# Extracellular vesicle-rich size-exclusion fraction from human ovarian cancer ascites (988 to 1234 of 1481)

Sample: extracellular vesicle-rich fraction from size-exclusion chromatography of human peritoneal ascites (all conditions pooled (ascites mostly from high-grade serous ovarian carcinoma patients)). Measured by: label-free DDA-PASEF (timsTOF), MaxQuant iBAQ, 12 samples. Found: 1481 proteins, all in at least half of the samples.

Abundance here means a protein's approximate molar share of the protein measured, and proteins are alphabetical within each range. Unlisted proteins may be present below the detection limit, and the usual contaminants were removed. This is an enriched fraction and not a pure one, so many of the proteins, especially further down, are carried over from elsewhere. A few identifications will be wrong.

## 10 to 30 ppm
gene_name	protein_name	usual_location
ABHD14B	Putative protein-lysine deacylase ABHD14B	cytoplasm and nucleus
ACAA1	3-ketoacyl-CoA thiolase, peroxisomal	peroxisome
ACAA2	3-ketoacyl-CoA thiolase, mitochondrial	mitochondrion
ACADVL	Very long-chain specific acyl-CoA dehydrogenase, mitochondrial	mitochondrion
ACAN	Aggrecan core protein	secreted and extracellular space
ACO1	Cytoplasmic aconitate hydratase	cytoplasm and cytosol
AHCYL1/AHCYL2	S-adenosylhomocysteine hydrolase-like protein 1	endoplasmic reticulum and cytoplasm
AIDA	Axin interactor, dorsalization-associated protein	
ALDH1A2	Retinal dehydrogenase 2	cytoplasm
ALDH1A3	Retinaldehyde dehydrogenase 3	cytoplasm
ALDH7A1	Alpha-aminoadipic semialdehyde dehydrogenase	cytoplasm and cytosol
ANO6	Anoctamin-6	cell membrane
ARCN1	Coatomer subunit delta	cytoplasm and Golgi
ARL6IP1	ADP-ribosylation factor-like protein 6-interacting protein 1	endomembrane system and endoplasmic reticulum
ARRDC1	Arrestin domain-containing protein 1	cell membrane
ATP6V1B2	V-type proton ATPase subunit B, brain isoform	apical cell membrane and melanosome
BAX	Apoptosis regulator BAX	mitochondrion and cytoplasm
BCR	Breakpoint cluster region protein	postsynaptic density and cell projection
BID	BH3-interacting domain death agonist	cytoplasm and mitochondrion
BRI3BP	BRI3-binding protein	mitochondrion
C1QTNF3	Complement C1q tumor necrosis factor-related protein 3	secreted
C2	Complement C2	secreted and cell surface
CALU	Calumenin	endoplasmic reticulum and Golgi
CCDC47	PAT complex subunit CCDC47	endoplasmic reticulum and rough endoplasmic reticulum membrane
CCNYL1	Cyclin-Y-like protein 1	cell membrane
CD300A	CMRF35-like molecule 8	cell membrane
CD34	Hematopoietic progenitor cell antigen CD34	membrane
CD38	ADP-ribosyl cyclase/cyclic ADP-ribose hydrolase 1	cell surface and membrane
CD55	Complement decay-accelerating factor	cell membrane and secreted
CDC37	Hsp90 co-chaperone Cdc37	cytoplasm
CHMP4B	Charged multivesicular body protein 4b	cytoplasm and cytosol
CIB1	Calcium and integrin-binding protein 1	membrane and cell membrane
CILP	Cartilage intermediate layer protein 1	secreted and extracellular space
CKB	Creatine kinase B-type	cytoplasm and cytosol
CNPY2	Protein canopy homolog 2	endoplasmic reticulum
COL4A2	Collagen alpha-2(IV) chain	secreted and extracellular space
COL5A2	Collagen alpha-2(V) chain	secreted and extracellular space
CSE1L	Exportin-2	cytoplasm and nucleus
CTDSP1	Carboxy-terminal domain RNA polymerase II polypeptide A small phosphatase 1	nucleus
CXADR	Coxsackievirus and adenovirus receptor	cell membrane and basolateral cell membrane
DCN	Decorin	secreted and extracellular space
DCTN1	Dynactin subunit 1	cytoplasm and cytoskeleton
DLST	Dihydrolipoyllysine-residue succinyltransferase component of 2-oxoglutarate dehydrogenase complex, mitochondrial	mitochondrion and nucleus
DNAJA1	DnaJ homolog subfamily A member 1	membrane and cytoplasm
DNAJB11	DnaJ homolog subfamily B member 11	endoplasmic reticulum
DNM2	Dynamin-2	cytoplasm and cytoskeleton
DNPH1	5-hydroxymethyl-dUMP N-hydrolase	cytoplasm and nucleus
DSG2	Desmoglein-2	cell membrane and cell junction
EEF1E1	Eukaryotic translation elongation factor 1 epsilon-1	cytoplasm and cytosol
EFNB1	Ephrin-B1	cell membrane and membrane raft
EIF2S3/EIF2S3B	Eukaryotic translation initiation factor 2 subunit 3	cytoplasm and cytosol
EIF3B	Eukaryotic translation initiation factor 3 subunit B	cytoplasm and stress granule
EIF3C/EIF3CL	Eukaryotic translation initiation factor 3 subunit C	cytoplasm
EIF3E	Eukaryotic translation initiation factor 3 subunit E	cytoplasm and nucleus
EIF3L	Eukaryotic translation initiation factor 3 subunit L	cytoplasm
EPRS1	Bifunctional glutamate/proline--tRNA ligase	cytoplasm and cytosol
EPS8	Epidermal growth factor receptor kinase substrate 8	cytoplasm and cell cortex
EPS8L1	Epidermal growth factor receptor kinase substrate 8-like protein 1	cytoplasm
EPS8L2	Epidermal growth factor receptor kinase substrate 8-like protein 2	cytoplasm and cell projection
EVI2B	Protein EVI2B	membrane
F11	Coagulation factor XI	secreted
F9	Coagulation factor IX	secreted
FAP	Prolyl endopeptidase FAP	cell surface and cell membrane
FBP1	Fructose-1,6-bisphosphatase 1	
FCGR2B/FCGR2C	Low affinity immunoglobulin gamma Fc region receptor II-b	cell membrane
FGL2	Fibroleukin	secreted
FKBP11	Peptidyl-prolyl cis-trans isomerase FKBP11	membrane
GIPC1	PDZ domain-containing protein GIPC1	cytoplasm and membrane
GIPC2	PDZ domain-containing protein GIPC2	cytoplasm
GLG1	Golgi apparatus protein 1	Golgi and cytoplasm
GNA14	Guanine nucleotide-binding protein subunit alpha-14	
GOLGA7	Golgin subfamily A member 7	Golgi
GPC4	Glypican-4	cell membrane and secreted
GRB2	Growth factor receptor-bound protein 2	nucleus and cytoplasm
GRHPR	Glyoxylate reductase/hydroxypyruvate reductase	
H6PD	GDH/6PGL endoplasmic bifunctional protein	endoplasmic reticulum
HACD3	Very-long-chain (3R)-3-hydroxyacyl-CoA dehydratase 3	endoplasmic reticulum
HADHB	Trifunctional enzyme subunit beta, mitochondrial	mitochondrion and endoplasmic reticulum
HLA-DQA1	HLA class II histocompatibility antigen, DQ alpha 1 chain	cell membrane and endoplasmic reticulum
HMCN1	Hemicentin-1	secreted and extracellular space
HNRNPA3	Heterogeneous nuclear ribonucleoprotein A3	nucleus
HNRNPD	Heterogeneous nuclear ribonucleoprotein D0	nucleus and cytoplasm
HNRNPM	Heterogeneous nuclear ribonucleoprotein M	nucleus and nucleolus
HNRNPU	Heterogeneous nuclear ribonucleoprotein U	nucleus and chromosome
HS2ST1	Heparan sulfate 2-O-sulfotransferase 1	Golgi
IMMT	MICOS complex subunit MIC60	mitochondrion
ITGA5	Integrin alpha-5	cell membrane and cell junction
ITM2B	Integral membrane protein 2B	Golgi and cell membrane
LAMA5	Laminin subunit alpha-5	secreted and extracellular space
LAMB2	Laminin subunit beta-2	secreted and extracellular space
LASP1	LIM and SH3 domain protein 1	cytoplasm and cell cortex
LHFPL2	LHFPL tetraspan subfamily member 2 protein	membrane
LPCAT3	Lysophospholipid acyltransferase 5	endoplasmic reticulum
LSAMP	Limbic system-associated membrane protein	cell membrane
LSR	Lipolysis-stimulated lipoprotein receptor	cell membrane and cell junction
MACROH2A2	Core histone macro-H2A.2	nucleus and chromosome
MANF	Mesencephalic astrocyte-derived neurotrophic factor	secreted and endoplasmic reticulum
MAOB	Amine oxidase [flavin-containing] B	mitochondrion
MARCO	Macrophage receptor MARCO	cell membrane
MASP2	Mannan-binding lectin serine protease 2	secreted
MBOAT7	Membrane-bound acylglycerophosphatidylinositol O-acyltransferase MBOAT7	endoplasmic reticulum
MEST	Mesoderm-specific transcript homolog protein	endoplasmic reticulum
MFAP4	Microfibril-associated glycoprotein 4	secreted and extracellular space
MFN1	Mitofusin-1	mitochondrion and cytoplasm
MOGS	Mannosyl-oligosaccharide glucosidase	endoplasmic reticulum
MPZL1	Myelin protein zero-like protein 1	membrane
MT2A/MT1X/MT1G	Metallothionein-2	
MX1	Interferon-induced GTP-binding protein Mx1	cytoplasm and endoplasmic reticulum
MYH14	Myosin-14	
MYL9	Myosin regulatory light polypeptide 9	cytoplasm and cytoskeleton
MYO1G	Unconventional myosin-Ig	cell membrane and cell projection
NAGK	N-acetyl-D-glucosamine kinase	
NAXE	NAD(P)H-hydrate epimerase	mitochondrion and secreted
NDUFA13	NADH dehydrogenase [ubiquinone] 1 alpha subcomplex subunit 13	mitochondrion and nucleus
NDUFB9	NADH dehydrogenase [ubiquinone] 1 beta subcomplex subunit 9	mitochondrion
NDUFS3	NADH dehydrogenase [ubiquinone] iron-sulfur protein 3, mitochondrial	mitochondrion
NECTIN2	Nectin-2	cell membrane
NIBAN1	Protein Niban 1	cytoplasm and membrane
NINJ1	Ninjurin-1	cell membrane and synaptic cell membrane
OCC1	Overexpressed in colon carcinoma 1 protein	
OLA1	Obg-like ATPase 1	cytoplasm and nucleus
PAFAH1B1	Platelet-activating factor acetylhydrolase IB subunit beta	cytoplasm and cytoskeleton
PALS1	Protein PALS1	Golgi and cell membrane
PARP4	Protein mono-ADP-ribosyltransferase PARP4	cytoplasm and nucleus
PDCD10	Programmed cell death protein 10	cytoplasm and Golgi
PDXK	Pyridoxal kinase	cytoplasm and cytosol
PECAM1	Platelet endothelial cell adhesion molecule	cell membrane and membrane raft
PLSCR4	Phospholipid scramblase 4	cell membrane and nucleus
PLXDC2	Plexin domain-containing protein 2	membrane
PRKDC	DNA-dependent protein kinase catalytic subunit	nucleus and nucleolus
PRXL2A	Peroxiredoxin-like 2A	cytoplasm and secreted
PSMA4	Proteasome subunit alpha type-4	cytoplasm and nucleus
PSMA6	Proteasome subunit alpha type-6	cytoplasm and nucleus
PSMA7	Proteasome subunit alpha type-7	cytoplasm and nucleus
PSMB2	Proteasome subunit beta type-2	cytoplasm and nucleus
PSMC3	26S proteasome regulatory subunit 6A	cytoplasm and nucleus
PTGES3	Prostaglandin E synthase 3	cytoplasm
PTK7	Inactive tyrosine-protein kinase 7	membrane and cell junction
PXDN	Peroxidasin homolog	secreted and extracellular space
RAB22A	Ras-related protein Rab-22A	endosome membrane and cell membrane
RAB34	Ras-related protein Rab-34	cytoplasm and Golgi
RARS1	Arginine--tRNA ligase, cytoplasmic	cytoplasm and cytosol
RNASE3	Eosinophil cationic protein	secreted
RNPEP	Aminopeptidase B	secreted
RPS28	Small ribosomal subunit protein eS28	cytoplasm and cytosol
RTN3	Reticulon-3	endoplasmic reticulum and Golgi
RUVBL1	RuvB-like 1	nucleus and nucleoplasm
S100A14	Protein S100-A14	cytoplasm
SAMHD1	Deoxynucleoside triphosphate triphosphohydrolase SAMHD1	nucleus and chromosome
SEC23A	Protein transport protein Sec23A	cytoplasmic vesicle and copii-coated vesicle membrane
SEC31A	Protein transport protein Sec31A	cytoplasm and cytoplasmic vesicle
SEC61A1	Protein transport protein Sec61 subunit alpha isoform 1	endoplasmic reticulum
SELENOF	Selenoprotein F	endoplasmic reticulum
SELENOP	Selenoprotein P	secreted
SEPTIN8	Septin-8	cytoplasm and cytoskeleton
SERPINB6	Serpin B6	cytoplasm
SIRPA	Tyrosine-protein phosphatase non-receptor type substrate 1	membrane
SKP1	S-phase kinase-associated protein 1	
SLC2A5	Solute carrier family 2, facilitated glucose transporter member 5	apical cell membrane and cell membrane
SMPD3	Sphingomyelin phosphodiesterase 3	Golgi and cell membrane
SND1	Staphylococcal nuclease domain-containing protein 1	cytoplasm and nucleus
SNRPD1	Small nuclear ribonucleoprotein Sm D1	cytoplasm and cytosol
SNRPD3	Small nuclear ribonucleoprotein Sm D3	cytoplasm and cytosol
SOD1	Superoxide dismutase [Cu-Zn]	cytoplasm and nucleus
SPTLC1	Serine palmitoyltransferase 1	endoplasmic reticulum
STAT3	Signal transducer and activator of transcription 3	cytoplasm and nucleus
STIP1	Stress-induced-phosphoprotein 1	cytoplasm and nucleus
STK24	Serine/threonine-protein kinase 24	cytoplasm and nucleus
STRAP	Serine-threonine kinase receptor-associated protein	cytoplasm and nucleus
STT3B	Dolichyl-diphosphooligosaccharide--protein glycosyltransferase subunit STT3B	endoplasmic reticulum
TAGLN	Transgelin	cytoplasm
TGOLN2	Trans-Golgi network integral membrane protein 2	cell membrane and Golgi
TIMP1	Metalloproteinase inhibitor 1	secreted
TM9SF3	Transmembrane 9 superfamily member 3	membrane
TMED4	Transmembrane emp24 domain-containing protein 4	endoplasmic reticulum
TMEM33	Transmembrane protein 33	endoplasmic reticulum and melanosome
TMX1	Thioredoxin-related transmembrane protein 1	endoplasmic reticulum and mitochondrion
TNXB	Tenascin-X	secreted and extracellular space
TPBG	Trophoblast glycoprotein	cell membrane
TPT1	Translationally-controlled tumor protein	cytoplasm
TSG101	Tumor susceptibility gene 101 protein	cytoplasm and early endosome membrane
TSPAN9	Tetraspanin-9	membrane
TUBB2B	Tubulin beta-2B chain	cytoplasm and cytoskeleton
TXNIP	Thioredoxin-interacting protein	cytoplasm and nucleus
UGGT1	UDP-glucose:glycoprotein glucosyltransferase 1	endoplasmic reticulum
UQCRB	Cytochrome b-c1 complex subunit 7	mitochondrion
VASP	Vasodilator-stimulated phosphoprotein	cytoplasm and cytoskeleton
VDAC3	Non-selective voltage-gated ion channel VDAC3	mitochondrion and membrane
VPS35	Vacuolar protein sorting-associated protein 35	cytoplasm and membrane
VTCN1	V-set domain-containing T-cell activation inhibitor 1	cell membrane
WASF2	Actin-binding protein WASF2	cytoplasm and cytoskeleton
XPO1	Exportin-1	cytoplasm and nucleus
YES1	Tyrosine-protein kinase Yes	cell membrane and cytoplasm

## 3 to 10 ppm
gene	description	usual_location
AARS1	Alanine--tRNA ligase, cytoplasmic	cytoplasm and nucleus
AIMP2	Aminoacyl tRNA synthase complex-interacting multifunctional protein 2	cytoplasm and cytosol
AP2A2	AP-2 complex subunit alpha-2	cell membrane and membrane
BDH2	Dehydrogenase/reductase SDR family member 6	cytoplasm
CAMK2D	Calcium/calmodulin-dependent protein kinase type II subunit delta	cell membrane and sarcolemma
CCM2	Cerebral cavernous malformations 2 protein	cytoplasm
CD248	Endosialin	membrane
CNN3	Calponin-3	
CNRIP1	CB1 cannabinoid receptor-interacting protein 1	
COL12A1	Collagen alpha-1(XII) chain	secreted and extracellular space
COMP	Cartilage oligomeric matrix protein	secreted and extracellular space
CSRP1	Cysteine and glycine-rich protein 1	nucleus
CTNNA2	Catenin alpha-2	cell membrane and cytoplasm
DECR1	2,4-dienoyl-CoA reductase [(3E)-enoyl-CoA-producing], mitochondrial	mitochondrion
DNASE1L1	Deoxyribonuclease-1-like 1	endoplasmic reticulum
DNPEP	Aspartyl aminopeptidase	cytoplasm
EEA1	Early endosome antigen 1	cytoplasm and early endosome membrane
EIF2S1	Eukaryotic translation initiation factor 2 subunit 1	cytoplasm and stress granule
EIF3A	Eukaryotic translation initiation factor 3 subunit A	cytoplasm
EPB41L2	Band 4.1-like protein 2	cytoplasm and cytoskeleton
EPB41L3	Band 4.1-like protein 3	cytoplasm and cytoskeleton
ERO1A	ERO1-like protein alpha	endoplasmic reticulum and Golgi
GGCT	Gamma-glutamylcyclotransferase	
GGT5	Glutathione hydrolase 5 proenzyme	membrane
GPC6	Glypican-6	cell membrane and secreted
GSTM2	Glutathione S-transferase Mu 2	cytoplasm
HEG1	Protein HEG homolog 1	cell membrane and cell junction
ITGB5	Integrin beta-5	cell membrane
ITGB8	Integrin beta-8	cell membrane
LILRB1	Leukocyte immunoglobulin-like receptor subfamily B member 1	cell membrane and secreted
LMNA	Prelamin-A/C	nucleus and nucleoplasm
LYPLA2	Acyl-protein thioesterase 2	cytoplasm
MAGT1	Dolichyl-diphosphooligosaccharide--protein glycosyltransferase subunit MAGT1	cell membrane and endoplasmic reticulum
MAPRE1	Microtubule-associated protein RP/EB family member 1	cytoplasm and cytoskeleton
NDUFS1	NADH-ubiquinone oxidoreductase 75 kDa subunit, mitochondrial	mitochondrion
PACSIN2	Protein kinase C and casein kinase substrate in neurons protein 2	cytoplasm and cytoskeleton
PFKM	ATP-dependent 6-phosphofructokinase, muscle type	cytoplasm
PLEC	Plectin	cytoplasm and cytoskeleton
PNP	Purine nucleoside phosphorylase	cytoplasm
PSMA1	Proteasome subunit alpha type-1	cytoplasm and nucleus
PYCARD	Apoptosis-associated speck-like protein containing a CARD	cytoplasm and inflammasome
RAB6D/RAB6C	Ras-related protein Rab-6D	
RHEB	GTP-binding protein Rheb	endomembrane system and lysosome
SERBP1	SERPINE1 mRNA-binding protein 1	cytoplasm and nucleus
SERPINB2	Plasminogen activator inhibitor 2	cytoplasm and secreted
SLC25A5	ADP/ATP translocase 2	mitochondrion and membrane
SLC30A7	Zinc transporter 7	Golgi and cytoplasmic vesicle
SNX2	Sorting nexin-2	early endosome membrane and cell projection
SNX6	Sorting nexin-6	early endosome and early endosome membrane
STEAP1	STEAP1 protein	endosome membrane and cell membrane
STX12	Syntaxin-12	endosome membrane and Golgi
SUSD2	Sushi domain-containing protein 2	cell membrane
SYNCRIP	Heterogeneous nuclear ribonucleoprotein Q	cytoplasm and microsome
UBXN6	UBX domain-containing protein 6	cytoplasm and cytosol